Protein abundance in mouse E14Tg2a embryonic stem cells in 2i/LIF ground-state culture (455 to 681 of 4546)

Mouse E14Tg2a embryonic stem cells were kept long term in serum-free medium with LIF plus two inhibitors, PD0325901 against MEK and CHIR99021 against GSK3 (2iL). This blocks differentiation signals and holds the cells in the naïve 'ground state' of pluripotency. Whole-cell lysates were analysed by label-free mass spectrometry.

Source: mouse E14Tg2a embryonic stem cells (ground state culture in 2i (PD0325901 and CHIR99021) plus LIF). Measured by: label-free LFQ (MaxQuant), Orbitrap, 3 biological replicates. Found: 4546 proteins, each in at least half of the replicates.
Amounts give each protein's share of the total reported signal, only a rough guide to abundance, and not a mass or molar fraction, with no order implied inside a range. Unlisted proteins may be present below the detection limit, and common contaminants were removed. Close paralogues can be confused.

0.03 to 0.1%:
gene_name	protein
Abcf2	ATP-binding cassette sub-family F member 2
Acadm	Medium-chain specific acyl-CoA dehydrogenase, mitochondrial
Actc1/Acta1	Actin, alpha cardiac muscle 1
Actl6a	Actin-like protein 6A
Actr3	Actin-related protein 3
Adh5	Alcohol dehydrogenase class-3
Adsl	Adenylosuccinate lyase
Adss2	Adenylosuccinate synthetase isozyme 2
Aifm1	Apoptosis-inducing factor 1, mitochondrial
Ak2	Adenylate kinase 2, mitochondrial
Ak4	Adenylate kinase 4, mitochondrial
Aldh1l1	Cytosolic 10-formyltetrahydrofolate dehydrogenase
Alpl	Alkaline phosphatase, tissue-nonspecific isozyme
Alyref	THO complex subunit 4
Anp32b	Acidic leucine-rich nuclear phosphoprotein 32 family member B
Ap2a1	AP-2 complex subunit alpha-1
Ap2b1	AP-2 complex subunit beta
Apex1	DNA repair nuclease/redox regulator APEX1
Api5	Apoptosis inhibitor 5
Aprt	Adenine phosphoribosyltransferase
Arcn1	Coatomer subunit delta
Atp2a2	Sarcoplasmic/endoplasmic reticulum calcium ATPase 2
Atp5pb	ATP synthase peripheral stalk subunit b, mitochondrial
Atp6v1b2	V-type proton ATPase subunit B, brain isoform
Atxn10	Ataxin-10
Atxn2l	Ataxin-2-like protein
Btf3	Transcription factor BTF3
Bub3	Mitotic checkpoint protein BUB3
C1qbp	Complement component 1 Q subcomponent-binding protein, mitochondrial
Calu	Calumenin
Capzb	F-actin-capping protein subunit beta
Cars1	Cysteine--tRNA ligase, cytoplasmic
Cat	Catalase
Cbx3	Chromobox protein homolog 3
Cdc5l	Cell division cycle 5-like protein
Ciapin1	Anamorsin
Ckap4	Cytoskeleton-associated protein 4
Cluh	Clustered mitochondria protein homolog
Cndp2	Cytosolic non-specific dipeptidase
Cnn3	Calponin-3
Cnot1	CCR4-NOT transcription complex subunit 1
Copb1	Coatomer subunit beta
Copb2	Coatomer subunit beta'
Csde1	Cold shock domain-containing protein E1
Ctps1	CTP synthase 1
Cul1	Cullin-1
Cyb5b	Cytochrome b5 type B
Cyb5r3	NADH-cytochrome b5 reductase 3
Ddost	Dolichyl-diphosphooligosaccharide--protein glycosyltransferase 48 kDa subunit
Ddx39a	ATP-dependent RNA helicase DDX39A
Dnaja1	DnaJ homolog subfamily A member 1
Dnaja2	DnaJ homolog subfamily A member 2
Dnm1l	Dynamin-1-like protein
Dnmt1	DNA (cytosine-5)-methyltransferase 1
Dpp3	Dipeptidyl peptidase 3
Dpy30	Protein dpy-30 homolog
Dstn	Destrin
Dtymk	Thymidylate kinase
Echs1	Enoyl-CoA hydratase, mitochondrial
Ehd1	EH domain-containing protein 1
Eif2a	Eukaryotic translation initiation factor 2A
Eif3d	Eukaryotic translation initiation factor 3 subunit D
Eif3g	Eukaryotic translation initiation factor 3 subunit G
Eif3h	Eukaryotic translation initiation factor 3 subunit H
Eif3i	Eukaryotic translation initiation factor 3 subunit I
Eif3m	Eukaryotic translation initiation factor 3 subunit M
Eif4b	Eukaryotic translation initiation factor 4B
Eif5b	Eukaryotic translation initiation factor 5B
Elavl1	ELAV-like protein 1
Elp1	Elongator complex protein 1
Erh	Enhancer of rudimentary homolog
Etf1	Eukaryotic peptide chain release factor subunit 1
Etfb	Electron transfer flavoprotein subunit beta
Fabp3	Fatty acid-binding protein, heart
Farsa	Phenylalanine--tRNA ligase alpha subunit
Farsb	Phenylalanine--tRNA ligase beta subunit
Fau	Ubiquitin-like FUBI-ribosomal protein eS30 fusion protein
Fubp1	Far upstream element-binding protein 1
Fubp3	Far upstream element (FUSE) binding protein 3
G3bp2	Ras GTPase-activating protein-binding protein 2
Gcn1	Stalled ribosome sensor GCN1
Get3	ATPase GET3
Glg1	Golgi apparatus protein 1
Glo1	Lactoylglutathione lyase
Glrx3	Glutaredoxin-3
Gnl3	Guanine nucleotide-binding protein-like 3
Gpd2	Glycerol-3-phosphate dehydrogenase, mitochondrial
Gspt1	Eukaryotic peptide chain release factor GTP-binding subunit ERF3A
Gss	Glutathione synthetase
Gtpbp4	GTP-binding protein 4
H2ax	Histone H2AX
Hadha	Trifunctional enzyme subunit alpha, mitochondrial
Hat1	Histone acetyltransferase type B catalytic subunit
Hcfc1	Host cell factor 1
Hdgf	Hepatoma-derived growth factor
Hdlbp	Vigilin
Hells	Lymphocyte-specific helicase
Hnrnph1	Heterogeneous nuclear ribonucleoprotein H
Idh3a	Isocitrate dehydrogenase [NAD] subunit alpha, mitochondrial
Isyna1	Inositol-3-phosphate synthase 1
Kdm3a	Lysine-specific demethylase 3A
Ktn1	
Lasp1	LIM and SH3 domain protein 1
Lbr	Delta(14)-sterol reductase LBR
Luc7l2	Putative RNA-binding protein Luc7-like 2
Mki67	Proliferation marker protein Ki-67
Mov10	Putative helicase MOV-10
Mtap	S-methyl-5'-thioadenosine phosphorylase
Mthfd1l	Monofunctional C1-tetrahydrofolate synthase, mitochondrial
Naa15	N-alpha-acetyltransferase 15, NatA auxiliary subunit
Ncapd2	Condensin complex subunit 1
Ndufs1	NADH-ubiquinone oxidoreductase 75 kDa subunit, mitochondrial
Nme1	Nucleoside diphosphate kinase A
Nmt1	Glycylpeptide N-tetradecanoyltransferase 1
Nolc1	Nucleolar and coiled-body phosphoprotein 1
Nsfl1c	NSFL1 cofactor p47
Nup133	Nuclear pore complex protein Nup133
Nup155	Nuclear pore complex protein Nup155
Nup205	MKIAA0225 protein
Nup98	
Nutf2	Nuclear transport factor 2
Oat	Ornithine aminotransferase, mitochondrial
Ola1	Obg-like ATPase 1
Pabpc4	Polyadenylate-binding protein
Pdcd11	Protein RRP5 homolog
Pdha1	Pyruvate dehydrogenase E1 component subunit alpha, somatic form, mitochondrial
Pdia6	Protein disulfide-isomerase A6
Pelp1	Proline-, glutamic acid- and leucine-rich protein 1
Pes1	Pescadillo homolog
Phgdh	D-3-phosphoglycerate dehydrogenase
Plaa	Phospholipase A-2-activating protein
Plin3	Perilipin-3
Polr2b	DNA-directed RNA polymerase II subunit RPB2
Ppp2cb	Serine/threonine-protein phosphatase 2A catalytic subunit beta isoform
Prdx4	Peroxiredoxin-4
Prmt5	Protein arginine N-methyltransferase 5
Prps1	Ribose-phosphate pyrophosphokinase 1
Prrc2c	Protein PRRC2C
Psip1	PC4 and SFRS1-interacting protein
Psma2	Proteasome subunit alpha type-2
Psma3	Proteasome subunit alpha type-3
Psma4	Proteasome subunit alpha type-4
Psmb1	Proteasome subunit beta type-1
Psmd7	26S proteasome non-ATPase regulatory subunit 7
Psmd8	26S proteasome non-ATPase regulatory subunit 8
Puf60	Poly(U)-binding-splicing factor PUF60
Qdpr	Dihydropteridine reductase
Rab1a	Ras-related protein Rab-1A
Rad23b	UV excision repair protein RAD23 homolog B
Raly	RNA-binding protein Raly
Rangap1	Ran GTPase-activating protein 1
Rbbp7	Histone-binding protein RBBP7
Rbm14	RNA-binding protein 14
Rbm39	RNA-binding protein 39
Rbmxl2	
Rhoa	Transforming protein RhoA
Rnh1	Ribonuclease inhibitor
Rpa1	Replication protein A 70 kDa DNA-binding subunit
Rpl29	Large ribosomal subunit protein eL29
Rpl36a	Large ribosomal subunit protein eL42
Rpn2	Dolichyl-diphosphooligosaccharide--protein glycosyltransferase subunit 2
Rps21	Small ribosomal subunit protein eS21
Rps24	Small ribosomal subunit protein eS24
Rps28	Small ribosomal subunit protein eS28
Rps29	Small ribosomal subunit protein uS14
Rrp12	RRP12-like protein
Safb	Scaffold attachment factor B1
Sarnp	SAP domain-containing ribonucleoprotein
Sars1	Serine--tRNA ligase, cytoplasmic
Sec31a	Protein transport protein Sec31A
Septin2	Septin-2
Slc25a4	ADP/ATP translocase 1
Slc3a2	Amino acid transporter heavy chain SLC3A2
Smarca4	SWI/SNF-related matrix-associated actin-dependent regulator of chromatin subfamily A member 4
Smc1a	Structural maintenance of chromosomes protein 1A
Smc2	Structural maintenance of chromosomes protein 2
Smc3	Structural maintenance of chromosomes protein 3
Smc4	Structural maintenance of chromosomes protein 4
Snrpb/Snrpn	Small nuclear ribonucleoprotein-associated protein B
Snrpd1	Small nuclear ribonucleoprotein Sm D1
Snrpd3	Small nuclear ribonucleoprotein Sm D3
Snx2	Sorting nexin-2
Snx5	Sorting nexin-5
Srrt	Serrate RNA effector molecule homolog
Srsf6	Serine/arginine-rich splicing factor 6
Sugt1	Protein SGT1 homolog
Sumo2	Small ubiquitin-related modifier 2
Supt5h	Transcription elongation factor SPT5
Tagln2	Transgelin-2
Tcof1	Treacle protein
Tecr	Very-long-chain enoyl-CoA reductase
Thop1	Thimet oligopeptidase
Thrap3	Thyroid hormone receptor-associated protein 3
Tjp2	Tight junction protein 2
Tpp2	Tripeptidyl-peptidase 2
Trip12	E3 ubiquitin-protein ligase TRIP12
Txnl1	Thioredoxin-like protein 1
U2af1	Splicing factor U2AF 35 kDa subunit
U2af2	Splicing factor U2AF 65 kDa subunit
Ube2l3	Ubiquitin-conjugating enzyme E2 L3
Ube2n	Ubiquitin-conjugating enzyme E2 N
Ubr4	E3 ubiquitin-protein ligase UBR4
Umps	Uridine 5'-monophosphate synthase
Utp20	Small subunit processome component 20 homolog
Vcl	Vinculin
Vdac3	Non-selective voltage-gated ion channel VDAC3
Vps35	Vacuolar protein sorting-associated protein 35
Wdr1	WD repeat-containing protein 1
Xpnpep1	Xaa-Pro aminopeptidase 1
Yars1	Tyrosine--tRNA ligase, cytoplasmic
Ywhab	14-3-3 protein beta/alpha

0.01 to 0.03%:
symbol	name
Aimp1	Aminoacyl tRNA synthase complex-interacting multifunctional protein 1
Blmh	Bleomycin hydrolase
Cdc42	Cell division control protein 42 homolog
Eif4g2	Eukaryotic translation initiation factor 4 gamma 2
Gnai2	Guanine nucleotide-binding protein G(i) subunit alpha-2
Mta2	Metastasis-associated protein MTA2
Ppp2r5d	Serine/threonine-protein phosphatase 2A 56 kDa regulatory subunit
Psmb4	Proteasome subunit beta type-4
Rps6ka1	Ribosomal protein S6 kinase alpha-1
Smu1	WD40 repeat-containing protein SMU1
Snu13	NHP2-like protein 1
Sod2	Superoxide dismutase [Mn], mitochondrial
Suclg2	Succinate--CoA ligase [GDP-forming] subunit beta, mitochondrial
Tcerg1	Transcription elongation regulator 1
Usp10	Ubiquitin carboxyl-terminal hydrolase 10
Wdr18	WD repeat-containing protein 18